== Gallus gallus Nucleolar complex protein 2 homolog (NOC2L) ==

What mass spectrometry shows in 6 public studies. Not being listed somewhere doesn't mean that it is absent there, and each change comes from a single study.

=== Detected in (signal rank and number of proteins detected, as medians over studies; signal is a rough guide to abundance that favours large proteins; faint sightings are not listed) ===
• chondrogenic micromass culture; no. 460 of 5900 (1 study)
• DT40 cells; no. 790 of 5100 (2 studies, 710 to 880)
• bursa of Fabricius (Gallus gallus with Reticuloendotheliosis virus); no. 1000 of 5600 (1 study)
• midbrain; no. 2200 of 5800 (1 study)

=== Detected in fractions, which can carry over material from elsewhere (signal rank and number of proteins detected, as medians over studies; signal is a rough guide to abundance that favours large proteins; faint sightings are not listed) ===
• DT40 cells, chromatin; no. 460 of 4200 (1 study)

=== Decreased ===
• chondrogenic micromass cultures from chicken embryonic limb bud chondroprogenitor cells | day 15 vs day 1 of chondrogenic culture | 1.6x (n=3)
• chondrogenic micromass cultures from chicken embryonic limb bud chondroprogenitor cells | day 6 vs day 1 of chondrogenic culture | 1.7x (n=3)

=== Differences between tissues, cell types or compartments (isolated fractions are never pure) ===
• Gallus gallus embryo cells | migrasomes (collagen) vs cell body | 1.4x lower (n=3)
• Gallus gallus embryo cells | migrasomes (trypsin) vs cell body | 1.4x lower (n=2)